## Rattus norvegicus Histone H2B type 1-A (H2bc1)

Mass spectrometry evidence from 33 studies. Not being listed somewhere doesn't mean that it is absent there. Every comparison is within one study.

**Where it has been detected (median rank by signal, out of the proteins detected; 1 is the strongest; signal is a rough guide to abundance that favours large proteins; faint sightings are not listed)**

  atrial cardiomyocytes	#2 of 4400 (1 study)
  submandibular gland	#3 of 4700 (1 study)
  lung	#4 of 5100 (3 studies, 3 to 530)
  oligodendrocyte precursor cells	#4 of 3400 (1 study)
  testis	#6 of 3000 (4 studies, 1 to 97)
  medial prefrontal cortex	#8 of 4500 (1 study)
  nucleus accumbens	#9 of 4600 (1 study)
  spleen	#7 of 2600 (1 study)
  kidney	#10 of 4000 (4 studies, 3 to 93)
  cerebellum molecular layer	#24 of 5100 (1 study)
  ependymal cells	#17 of 1100 (1 study)
  NR8383 cells	#34 of 3700 (2 studies, 5 to 63)
  medial amygdala	#48 of 4500 (1 study)
  cerebral cortex	#57 of 3900 (1 study)
  muscle	#45 of 1400 (1 study)
  C6 cells	#44 of 1300 (1 study)
  cerebellar white matter	#93 of 4900 (1 study)
  skeletal muscle	#75 of 2600 (2 studies, 28 to 120)
  INS-1 832/13 cells	#120 of 3200 (1 study)
  right ventricle	#85 of 1000 (1 study)
  gastrocnemius muscle	#64 of 400 (1 study)
  NR8383 macrophages	#140 of 1300 (1 study)
  retina	#100 of 690 (1 study)
  PC12 cells	#180 of 1900 (1 study)
  spermatids	#280 of 4200 (1 study)
  spermatocytes	#330 of 4300 (1 study)
  periodontal ligament	#73 of 190 (1 study)
  Sertoli cells	#820 of 4400 (1 study)
  frontal cortex	#1100 of 5800 (2 studies, 140 to 2100)

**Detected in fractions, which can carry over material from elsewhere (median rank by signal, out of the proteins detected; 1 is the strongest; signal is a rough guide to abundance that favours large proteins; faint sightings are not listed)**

  forebrain, nucleus	#1 of 850 (1 study)
  primary hepatocytes, culture medium	#13 of 720 (1 study)
  PC12 cells, culture medium	#24 of 1600 (2 studies, 21 to 28)
  spermatids, manchette	#29 of 1700 (1 study)
  C6 cells, culture medium	#24 of 630 (1 study)
  NR8383 macrophages, culture medium	#33 of 540 (1 study)
  NR8383 cells, culture medium	#41 of 450 (1 study)
  C6 cells, extracellular vesicles	#26 of 140 (1 study)
  hippocampus, synaptoneurosomes	#280 of 3800 (1 study)
  frontal cortex, synaptosomes	#1200 of 6700 (1 study)

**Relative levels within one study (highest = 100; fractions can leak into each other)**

  spleen 100, lung 84, kidney 49, testis 49, down to skeletal muscle 22
  lung 100, testis 64, kidney 54, skeletal muscle 40

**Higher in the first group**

  MCAO with 7 days reperfusion vs sham — right cerebral cortex of adult rats — 1.8× (n=4)
  MCAO with 14 days reperfusion vs sham — right cerebral cortex of adult rats — 1.9× (n=4)
  thapsigargin 200 nM (24 h) vs untreated — rat INS-1E insulinoma cells — 1.9× (n=2)

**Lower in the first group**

  VAMP7 knockout vs wild type — secreted proteins in the culture medium of rat PC12 cells — 4.1× (n=3)
  ATG5 knockout vs wild type — rat PC12 cells (total cell lysate) — 1.5× (n=3)

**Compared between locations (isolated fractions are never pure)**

  lung vs kidney — Rattus norvegicus — 1.7× higher (n=4)
  testis vs liver, both fresh frozen — Rattus norvegicus — 1.9× higher (n=4)